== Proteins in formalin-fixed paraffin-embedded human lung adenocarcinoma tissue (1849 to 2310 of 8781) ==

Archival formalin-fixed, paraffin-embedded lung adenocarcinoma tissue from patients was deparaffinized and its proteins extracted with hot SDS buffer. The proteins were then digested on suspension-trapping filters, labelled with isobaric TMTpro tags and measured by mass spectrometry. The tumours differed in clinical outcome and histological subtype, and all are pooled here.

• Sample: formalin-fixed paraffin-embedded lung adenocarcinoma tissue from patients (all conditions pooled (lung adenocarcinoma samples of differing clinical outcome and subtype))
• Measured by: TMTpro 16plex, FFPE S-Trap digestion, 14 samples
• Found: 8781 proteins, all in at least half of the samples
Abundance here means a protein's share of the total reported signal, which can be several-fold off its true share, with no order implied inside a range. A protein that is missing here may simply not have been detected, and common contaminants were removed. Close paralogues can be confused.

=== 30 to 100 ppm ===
Alanine--tRNA ligase, mitochondrial (AARS2); Alanyl-tRNA editing protein Aarsd1 (AARSD1); Phospholipid-transporting ATPase ABCA3 (ABCA3); Multidrug resistance-associated protein 1 (ABCC1); ATP-binding cassette sub-family C member 3 (ABCC3); ATP-binding cassette sub-family F member 3 (ABCF3); Palmitoyl-protein thioesterase ABHD10, mitochondrial (ABHD10); Phosphatidylserine lipase ABHD16A (ABHD16A); Medium-chain acyl-CoA ligase ACSF2, mitochondrial (ACSF2); Acetyl-coenzyme A synthetase 2-like, mitochondrial (ACSS1); ADP-ribosylhydrolase ARH3 (ADPRS); Adenylosuccinate lyase (ADSL); Afamin (AFM); N(4)-(beta-N-acetylglucosaminyl)-L-asparaginase (AGA); Arf-GAP domain and FG repeat-containing protein 1 (AGFG1); Protein argonaute-2 (AGO2); S-adenosylhomocysteine hydrolase-like protein 1 (AHCYL1); Adenylate kinase 4, mitochondrial (AK4); A-kinase anchor protein 13 (AKAP13); Aldo-keto reductase family 1 member C3 (AKR1C3); Aldo-keto reductase family 7 member A3 (AKR7A3).
CD166 antigen (ALCAM); Dolichyl-phosphate beta-glucosyltransferase (ALG5); Polyunsaturated fatty acid lipoxygenase ALOX15B (ALOX15B); Alkaline phosphatase, tissue-nonspecific isozyme (ALPL); AMP deaminase 3 (AMPD3); AP-3 complex subunit mu-1 (AP3M1); Methylthioribulose-1-phosphate dehydratase (APIP); Beta-2-glycoprotein 1 (APOH); ADP-ribosylation factor 5 (ARF5); Brefeldin A-inhibited guanine nucleotide-exchange protein 2 (ARFGEF2); AT-rich interactive domain-containing protein 1A (ARID1A); Arpin (ARPIN); Arylsulfatase A (ARSA); Probable bifunctional dTTP/UTP pyrophosphatase/methyltransferase protein (ASMTL); Tether containing UBX domain for GLUT4 (ASPSCR1); Sodium/potassium-transporting ATPase subunit alpha-3 (ATP1A3); Calcium-transporting ATPase type 2C member 1 (ATP2C1); ATP synthase F(1) complex subunit delta, mitochondrial (ATP5F1D); ATPase inhibitor, mitochondrial (ATP5IF1); ATP synthase F(0) complex subunit f, mitochondrial (ATP5MF); BAG family molecular chaperone regulator 2 (BAG2).
Large proline-rich protein BAG6 (BAG6); Brain acid soluble protein 1 (BASP1); Branched-chain-amino-acid aminotransferase, cytosolic (BCAT1); Myc box-dependent-interacting protein 1 (BIN1); Ribosome biogenesis protein BOP1 (BOP1); BPI fold-containing family B member 1 (BPIFB1); BRO1 domain-containing protein BROX (BROX); ADP-ribosyl cyclase/cyclic ADP-ribose hydrolase 2 (BST1); Transcription factor BTF3 (BTF3); Transcription factor BTF3 homolog 4 (BTF3L4); Ester hydrolase C11orf54 (C11orf54); Complement component C7 (C7); Calumenin (CALU); F-actin-capping protein subunit beta (CAPZB); Histone-arginine methyltransferase CARM1 (CARM1); F-actin-uncapping protein LRRC16A (CARMIL1); Caspase-6 (CASP6); Caveolin-1 (CAV1); Carbonyl reductase [NADPH] 3 (CBR3); Coiled-coil domain-containing protein 22 (CCDC22); Copper chaperone for superoxide dismutase (CCS).
CD5 antigen-like (CD5L); Cell division control protein 42 homolog (CDC42); Serine/threonine-protein kinase MRCK beta (CDC42BPB); CDK5 regulatory subunit-associated protein 3 (CDK5RAP3); Centrosomal protein of 170 kDa (CEP170); Ceramide transfer protein (CERT1); Complement factor I (CFI); Chitinase domain-containing protein 1 (CHID1); Charged multivesicular body protein 1b (CHMP1B); Chromatin target of PRMT1 protein (CHTOP); Anamorsin (CIAPIN1); Calcium and integrin-binding protein 1 (CIB1); CDGSH iron-sulfur domain-containing protein 1 (CISD1); Galectin-10 (CLC); Putative lipid scramblase CLPTM1 (CLPTM1); Conserved oligomeric Golgi complex subunit 1 (COG1); Conserved oligomeric Golgi complex subunit 3 (COG3); Conserved oligomeric Golgi complex subunit 4 (COG4); Conserved oligomeric Golgi complex subunit 5 (COG5); Collagen alpha-1(XV) chain (COL15A1); Collagen alpha-1(IV) chain (COL4A1).
Cartilage oligomeric matrix protein (COMP); COP9 signalosome complex subunit 3 (COPS3); Carboxypeptidase B2 (CPB2); Oxygen-dependent coproporphyrinogen-III oxidase, mitochondrial (CPOX); Serine/threonine-protein phosphatase CPPED1 (CPPED1); Cleavage and polyadenylation specificity factor subunit 2 (CPSF2); Probable serine carboxypeptidase CPVL (CPVL); Carnitine O-acetyltransferase (CRAT); Lambda-crystallin homolog (CRYL1); Ketimine reductase mu-crystallin (CRYM); Casein kinase II subunit beta (CSNK2B); Chondroitin sulfate proteoglycan 4 (CSPG4); Cystatin-B (CSTB); Cleavage stimulation factor subunit 3 (CSTF3); C-terminal-binding protein 1 (CTBP1); CTP synthase 2 (CTPS2); Pro-cathepsin H (CTSH); Cytochrome b-245 light chain (CYBA); Cytochrome c1, heme protein, mitochondrial (CYC1); Sterol 26-hydroxylase, mitochondrial (CYP27A1); CXXC motif containing zinc binding protein (CZIB).
Small ribosomal subunit protein mS29 (DAP3); Dynactin subunit 3 (DCTN3); Dynactin subunit 4 (DCTN4); Protein DDI1 homolog 2 (DDI2); DDRGK domain-containing protein 1 (DDRGK1); ATP-dependent RNA helicase DDX24 (DDX24); ATP-dependent RNA helicase DDX39A (DDX39A); DENN domain-containing protein 4C (DENND4C); Density-regulated protein (DENR); Pre-mRNA-splicing factor ATP-dependent RNA helicase DHX16 (DHX16); Diablo IAP-binding mitochondrial protein (DIABLO); Death-inducer obliterator 1 (DIDO1); DIS3-like exonuclease 2 (DIS3L2); Scavenger receptor cysteine-rich domain-containing protein DMBT1 (DMBT1); DnaJ homolog subfamily A member 1 (DNAJA1); DnaJ homolog subfamily A member 2 (DNAJA2); Deoxyribonuclease-2-alpha (DNASE2); DNA (cytosine-5)-methyltransferase 1 (DNMT1); 5-hydroxymethyl-dUMP N-hydrolase (DNPH1); Dedicator of cytokinesis protein 5 (DOCK5); Dedicator of cytokinesis protein 7 (DOCK7).
Dolichol-phosphate mannosyltransferase subunit 1 (DPM1); Dermatopontin (DPT); Developmentally-regulated GTP-binding protein 2 (DRG2); Desmocollin-2 (DSC2); E3 ubiquitin-protein ligase DTX3L (DTX3L); Cytoplasmic dynein 1 light intermediate chain 1 (DYNC1LI1); Eukaryotic translation elongation factor 1 epsilon-1 (EEF1E1); Translation initiation factor eIF2B subunit alpha (EIF2B1); Echinoderm microtubule-associated protein-like 3 (EML3); Protein 4.2 (EPB42); Epithelial cell adhesion molecule (EPCAM); Epidermal growth factor receptor substrate 15-like 1 (EPS15L1); Erbin (ERBIN); Endoplasmic reticulum-Golgi intermediate compartment protein 3 (ERGIC3); Erlin-2 (ERLIN2); Endoplasmic reticulum metallopeptidase 1 (ERMP1); Ena/VASP-like protein (EVL); Exocyst complex component 5 (EXOC5); Exocyst complex component 8 (EXOC8); Exosome complex component 10 (EXOSC10); Exosome complex component MTR3 (EXOSC6).
Junctional adhesion molecule A (F11R); FAS-associated factor 2 (FAF2); Fumarylacetoacetase (FAH); Oxaloacetate tautomerase FAHD2A, mitochondrial (FAHD2A); Protein FAM91A1 (FAM91A1); FAD synthase (FLAD1); Ketosamine-3-kinase (FN3KRP); Forkhead box protein K1 (FOXK1); pre-rRNA 2'-O-ribose RNA methyltransferase FTSJ3 (FTSJ3); Glycine amidinotransferase, mitochondrial (GATM); Guanylate-binding protein 2 (GBP2); Glutaryl-CoA dehydrogenase, mitochondrial (GCDH); Gem-associated protein 5 (GEMIN5); Gamma-glutamylcyclotransferase (GGCT); GRB10-interacting GYF protein 2 (GIGYF2); GTPase IMAP family member 4 (GIMAP4); Alpha-galactosidase A (GLA); Glutaredoxin-3 (GLRX3); Cytokine-like nuclear factor N-PAC (GLYR1); Glia maturation factor beta (GMFB); GMP reductase 2 (GMPR2).
Guanine nucleotide-binding protein subunit alpha-11 (GNA11); Guanine nucleotide-binding protein G(i) subunit alpha-3 (GNAI3); Golgin subfamily A member 2 (GOLGA2); Golgin subfamily A member 5 (GOLGA5); COP9 signalosome complex subunit 1 (GPS1); GRIP1-associated protein 1 (GRIPAP1); Beta-adrenergic receptor kinase 1 (GRK2); G-rich sequence factor 1 (GRSF1); Gasdermin-E (GSDME); Glutathione S-transferase Mu 2 (GSTM2); General transcription factor 3C polypeptide 5 (GTF3C5); Guanylate kinase (GUK1); Factor VII-activating protease (HABP2); Hepatoma-derived growth factor-related protein 3 (HDGFL3); Haloacid dehalogenase-like hydrolase domain-containing protein 2 (HDHD2); HEAT repeat-containing protein 1 (HEATR1); Heme-binding protein 1 (HEBP1); Probable E3 ubiquitin-protein ligase HERC4 (HERC4); Protein HID1 (HID1); Huntingtin-interacting protein 1 (HIP1); HLA class II histocompatibility antigen, DP beta 1 chain (HLA-DPB1).
Hsp70-binding protein 1 (HSPBP1); Protein HTATIP2 (HTATIP2); Isocitrate dehydrogenase [NAD] subunit gamma, mitochondrial (IDH3G); Alpha-L-iduronidase (IDUA); Interferon-induced 35 kDa protein (IFI35); Insulin-like growth factor 2 mRNA-binding protein 2 (IGF2BP2); Insulin-like growth factor-binding protein complex acid labile subunit (IGFALS); Insulin-like growth factor-binding protein 2 (IGFBP2); Immunoglobulin heavy constant mu (IGHM); Immunoglobulin heavy variable 4-34 (IGHV4-34); Immunoglobulin heavy variable 6-1 (IGHV6-1); Immunoglobulin lambda variable 1-51 (IGLV1-51); Protein Red (IK); Integrin-linked kinase-associated serine/threonine phosphatase 2C (ILKAP); 2-hydroxyacyl-CoA lyase 2 (ILVBL); Phosphatidylinositol 3,4,5-trisphosphate 5-phosphatase 2 (INPPL1); Integrator complex subunit 1 (INTS1); Immunity-related GTPase family Q protein (IRGQ); Ubiquitin-like protein ISG15 (ISG15); Interferon-stimulated gene 20 kDa protein (ISG20); Integrin alpha-1 (ITGA1).
Integrin beta-4 (ITGB4); Inosine triphosphate pyrophosphatase (ITPA); Jupiter microtubule associated homolog 2 (JPT2); Lysine-specific demethylase 3B (KDM3B); Kinesin-like protein KIF1A (KIF1A); Importin subunit alpha-1 (KPNA2); LINE-1 retrotransposable element ORF1 protein (L1RE1); Laminin subunit alpha-3 (LAMA3); Laminin subunit gamma-2 (LAMC2); Glutathione S-transferase LANCL1 (LANCL1); Lymphocyte cytosolic protein 2 (LCP2); Inner nuclear membrane protein Man1 (LEMD3); Legumain (LGMN); LIM and calponin homology domains-containing protein 1 (LIMCH1); LIM and senescent cell antigen-like-containing domain protein 1 (LIMS1); LLGL scribble cell polarity complex component 2 (LLGL2); LIM and cysteine-rich domains protein 1 (LMCD1); Lysophosphatidylcholine acyltransferase 2 (LPCAT2); Large subunit GTPase 1 homolog (LSG1); Lipolysis-stimulated lipoprotein receptor (LSR); Latent-transforming growth factor beta-binding protein 1 (LTBP1).
Alpha-mannosidase 2 (MAN2A1); Beta-mannosidase (MANBA); Microtubule-associated protein 2 (MAP2); Dual specificity mitogen-activated protein kinase kinase 1 (MAP2K1); Dual specificity mitogen-activated protein kinase kinase 2 (MAP2K2); Methylcrotonoyl-CoA carboxylase subunit alpha, mitochondrial (MCCC1); Calcium uniporter protein, mitochondrial (MCU); Neprilysin (MME); Matrix metalloproteinase-14 (MMP14); MMS19 nucleotide excision repair protein homolog (MMS19); C-type mannose receptor 2 (MRC2); Large ribosomal subunit protein uL13m (MRPL13); Large ribosomal subunit protein uL15m (MRPL15); Large ribosomal subunit protein bL17m (MRPL17); Large ribosomal subunit protein uL22m (MRPL22); Large ribosomal subunit protein uL3m (MRPL3); Large ribosomal subunit protein mL38 (MRPL38); Large ribosomal subunit protein mL43 (MRPL43); Large ribosomal subunit protein mL44 (MRPL44); Large ribosomal subunit protein bL9m (MRPL9); Small ribosomal subunit protein mS23 (MRPS23).
Small ribosomal subunit protein mS26 (MRPS26); Small ribosomal subunit protein mS31 (MRPS31); Small ribosomal subunit protein uS5m (MRPS5); Small ribosomal subunit protein uS7m (MRPS7); mRNA turnover protein 4 homolog (MRTO4); Myosin regulatory light polypeptide 9 (MYL9); Unconventional myosin-Va (MYO5A); NEDD8-activating enzyme E1 regulatory subunit (NAE1); Alpha-N-acetylglucosaminidase (NAGLU); Gamma-soluble NSF attachment protein (NAPG); Neurochondrin (NCDN); Neutral cholesterol ester hydrolase 1 (NCEH1); NADH dehydrogenase [ubiquinone] 1 alpha subcomplex subunit 13 (NDUFA13); NADH dehydrogenase [ubiquinone] 1 beta subcomplex subunit 4 (NDUFB4); NADH dehydrogenase [ubiquinone] 1 beta subcomplex subunit 5, mitochondrial (NDUFB5); NADH dehydrogenase [ubiquinone] iron-sulfur protein 6, mitochondrial (NDUFS6); NADH dehydrogenase [ubiquinone] flavoprotein 2, mitochondrial (NDUFV2); Adaptin ear-binding coat-associated protein 2 (NECAP2); Negative elongation factor A (NELFA); Nipped-B-like protein (NIPBL); Nucleoside diphosphate kinase B (NME2).
Nardilysin (NRDC); Neuropilin-1 (NRP1); Cytosolic purine 5'-nucleotidase (NT5C2); NudC domain-containing protein 1 (NUDCD1); ADP-sugar pyrophosphatase (NUDT5); Nucleoporin NUP188 (NUP188); Nuclear pore complex protein Nup88 (NUP88); Nuclear transport factor 2 (NUTF2); Nuclear RNA export factor 1 (NXF1); 2'-5'-oligoadenylate synthase 2 (OAS2); UDP-N-acetylglucosamine--peptide N-acetylglucosaminyltransferase 110 kDa subunit (OGT); Olfactomedin-like protein 3 (OLFML3); Osteoclast-stimulating factor 1 (OSTF1); Immunoglobulin delta heavy chain (P0DOX3); Phosphofurin acidic cluster sorting protein 1 (PACS1); 4'-phosphopantetheine phosphatase (PANK4); Poly(A) polymerase alpha (PAPOLA); Protein mono-ADP-ribosyltransferase PARP14 (PARP14); Alpha-parvin (PARVA); Protein PAXX (PAXX); Protein PBDC1 (PBDC1).
Procollagen C-endopeptidase enhancer 1 (PCOLCE); Choline-phosphate cytidylyltransferase A (PCYT1A); Pyruvate dehydrogenase protein X component, mitochondrial (PDHX); PDZ and LIM domain protein 4 (PDLIM4); Astrocytic phosphoprotein PEA-15 (PEA15); Prefoldin subunit 2 (PFDN2); Geranylgeranyl transferase type-1 subunit beta (PGGT1B); N-acetylmuramoyl-L-alanine amidase (PGLYRP2); Membrane-associated progesterone receptor component 2 (PGRMC2); Phosphatidylinositol 4-kinase type 2-alpha (PI4K2A); Phosphatidylinositol 4-kinase alpha (PI4KA); Phosphatidylinositol 4-phosphate 3-kinase C2 domain-containing subunit alpha (PIK3C2A); Phosphatidylinositol 5-phosphate 4-kinase type-2 gamma (PIP4K2C); PITH domain-containing protein 1 (PITHD1); Phosphatidylinositol transfer protein beta isoform (PITPNB); Serine/threonine-protein kinase N2 (PKN2); Pleckstrin homology domain-containing family A member 5 (PLEKHA5); Perilipin-2 (PLIN2); Pleiotropic regulator 1 (PLRG1); Phospholipid transfer protein (PLTP); Bifunctional polynucleotide phosphatase/kinase (PNKP).
Patatin-like phospholipase domain-containing protein 6 (PNPLA6); Pyridoxine-5'-phosphate oxidase (PNPO); DNA-directed RNA polymerases I, II, and III subunit RPABC1 (POLR2E); Inorganic pyrophosphatase 2, mitochondrial (PPA2); Amidophosphoribosyltransferase (PPAT); Peptidyl-prolyl cis-trans isomerase H (PPIH); Protein phosphatase 1B (PPM1B); RelA-associated inhibitor (PPP1R13L); Phostensin (PPP1R18); Serine/threonine-protein phosphatase 2A 56 kDa regulatory subunit delta isoform (PPP2R5D); Serine/threonine-protein phosphatase 4 catalytic subunit (PPP4C); Lysosomal Pro-X carboxypeptidase (PRCP); Serine/threonine-protein kinase PRP4 homolog (PRP4K); U4/U6 small nuclear ribonucleoprotein Prp31 (PRPF31); Ribose-phosphate pyrophosphokinase 1 (PRPS1); Ribose-phosphate pyrophosphokinase 2 (PRPS2); Protein PRRC2A (PRRC2A); Myeloblastin (PRTN3); Phosphoserine aminotransferase (PSAT1); Proteasome subunit beta type-10 (PSMB10); 26S proteasome non-ATPase regulatory subunit 9 (PSMD9).
N-acetyltaurine hydrolase (PTER); Prostaglandin E synthase 2 (PTGES2); Tyrosine-protein phosphatase non-receptor type 12 (PTPN12); Transcriptional regulator protein Pur-beta (PURB); Pseudouridylate synthase 1 homolog (PUS1); Paxillin (PXN); Apoptosis-associated speck-like protein containing a CARD (PYCARD); Pyrroline-5-carboxylate reductase 3 (PYCR3); Partner of Y14 and mago (PYM1); Ras-related protein Rab-13 (RAB13); Ras-related protein Rab-21 (RAB21); Rab-like protein 3 (RABL3); UV excision repair protein RAD23 homolog A (RAD23A); UV excision repair protein RAD23 homolog B (RAD23B); mRNA export factor RAE1 (RAE1); Ras-related protein Ral-A (RALA); Ral GTPase-activating protein subunit beta (RALGAPB); Histone-binding protein RBBP4 (RBBP4); RNA-binding protein 15 (RBM15); Pre-mRNA-splicing factor RBM22 (RBM22); RNA-binding protein 26 (RBM26).
RNA-binding protein 27 (RBM27); RNA-binding protein 28 (RBM28); Retinol-binding protein 4 (RBP4); Reticulocalbin-2 (RCN2); Transcription factor p65 (RELA); N-acylglucosamine 2-epimerase (RENBP); All-trans-retinol 13,14-reductase (RETSAT); Replication factor C subunit 5 (RFC5); Regulator of microtubule dynamics protein 3 (RMDN3); E3 ubiquitin-protein ligase BRE1A (RNF20); mRNA cap guanine-N(7) methyltransferase (RNMT); Ribosomal protein eL42-like (RPL36AL); Ribosomal protein S6 kinase alpha-1 (RPS6KA1); Regulatory-associated protein of mTOR (RPTOR); Ras-related protein R-Ras (RRAS); Ribonucleoside-diphosphate reductase large subunit (RRM1); Scaffold attachment factor B2 (SAFB2); Secretory carrier-associated membrane protein 3 (SCAMP3); Stromal cell-derived factor 2-like protein 1 (SDF2L1); Signal peptidase complex catalytic subunit SEC11A (SEC11A); Protein transport protein Sec61 subunit alpha isoform 1 (SEC61A1).
Translocation protein SEC62 (SEC62); Selenoprotein H (SELENOH); Selenide, water dikinase 1 (SEPHS1); Septin-8 (SEPTIN8); Actin-histidine N-methyltransferase (SETD3); SHC-transforming protein 1 (SHC1); Serine hydroxymethyltransferase, cytosolic (SHMT1); Sialate O-acetylesterase (SIAE); Paired amphipathic helix protein Sin3a (SIN3A); NAD-dependent protein deacetylase sirtuin-2 (SIRT2); Stromal membrane-associated protein 2 (SMAP2); SWI/SNF-related matrix-associated actin-dependent regulator of chromatin subfamily A member 1 (SMARCA1); SWI/SNF-related matrix-associated actin-dependent regulator of chromatin subfamily A member 4 (SMARCA4); SWI/SNF-related matrix-associated actin-dependent regulator of chromatin subfamily E member 1 (SMARCE1); WD40 repeat-containing protein SMU1 (SMU1); Synaptosomal-associated protein 23 (SNAP23); U2 small nuclear ribonucleoprotein B'' (SNRPB2); Beta-1-syntrophin (SNTB1); Sorting nexin-27 (SNX27); Extracellular superoxide dismutase [Cu-Zn] (SOD3); Serine palmitoyltransferase 1 (SPTLC1).
Serine/arginine-rich splicing factor 11 (SRSF11); Protein phosphatase Slingshot homolog 3 (SSH3); Cohesin subunit SA-2 (STAG2); Metalloreductase STEAP4 (STEAP4); Stromal interaction molecule 1 (STIM1); E3 ubiquitin-protein ligase CHIP (STUB1); Syntaxin-binding protein 3 (STXBP3); Inactive C-alpha-formylglycine-generating enzyme 2 (SUMF2); ATP-dependent RNA helicase SUPV3L1, mitochondrial (SUPV3L1); Sushi domain-containing protein 2 (SUSD2); Tumor-associated calcium signal transducer 2 (TACSTD2); TBC1 domain family member 15 (TBC1D15); Tubulin-specific chaperone E (TBCE); Dimethyladenosine transferase 2, mitochondrial (TFB2M); Protein THEM6 (THEM6); THO complex subunit 1 (THOC1); Thy-1 membrane glycoprotein (THY1); Mitochondrial import inner membrane translocase subunit TIM50 (TIMM50); Metalloproteinase inhibitor 1 (TIMP1); Tubulointerstitial nephritis antigen-like (TINAGL1); TIP41-like protein (TIPRL).
Transmembrane 9 superfamily member 3 (TM9SF3); Transmembrane 9 superfamily member 4 (TM9SF4); Tumor necrosis factor alpha-induced protein 2 (TNFAIP2); Transportin-3 (TNPO3); Tensin-3 (TNS3); Mitochondrial import receptor subunit TOM20 homolog (TOMM20); DNA topoisomerase 2-alpha (TOP2A); Quinone oxidoreductase PIG3 (TP53I3); EKC/KEOPS complex subunit TP53RK (TP53RK); Tropomyosin beta chain (TPM2); Tubulin polymerization-promoting protein (TPPP); Tubulin polymerization-promoting protein family member 3 (TPPP3); Thyroid receptor-interacting protein 11 (TRIP11); CCA tRNA nucleotidyltransferase 1, mitochondrial (TRNT1); Transformation/transcription domain-associated protein (TRRAP); Elongation factor Ts, mitochondrial (TSFM); Translocator protein (TSPO); Tetratricopeptide repeat protein 1 (TTC1); Tubulin alpha-1C chain (TUBA1C); Thioredoxin reductase 2, mitochondrial (TXNRD2); Ubiquitin-like modifier-activating enzyme 5 (UBA5).
Ubiquitin-conjugating enzyme E2 K (UBE2K); Ubiquitin-conjugating enzyme E2 Z (UBE2Z); Ubiquitin-protein ligase E3C (UBE3C); Ubiquitin-like domain-containing CTD phosphatase 1 (UBLCP1); Cytochrome b-c1 complex subunit 8 (UQCRQ); Ubiquitin carboxyl-terminal hydrolase 47 (USP47); Vacuolar protein sorting-associated protein 16 homolog (VPS16); Vacuolar protein sorting-associated protein 18 homolog (VPS18); Vacuolar protein sorting-associated protein 33A (VPS33A); Vacuolar protein sorting-associated protein 51 homolog (VPS51); Vacuolar protein sorting-associated protein 52 homolog (VPS52); Vacuolar protein sorting-associated protein VTA1 homolog (VTA1); von Willebrand factor A domain-containing protein 1 (VWA1); von Willebrand factor A domain-containing protein 5A (VWA5A); von Willebrand factor A domain-containing protein 8 (VWA8); Ribosome biogenesis protein WDR12 (WDR12); ATPase WRNIP1 (WRNIP1); DNA repair protein XRCC1 (XRCC1); Zinc finger CCCH domain-containing protein 18 (ZC3H18); CAAX prenyl protease 1 homolog (ZMPSTE24); Zinc finger protein 185 (ZNF185).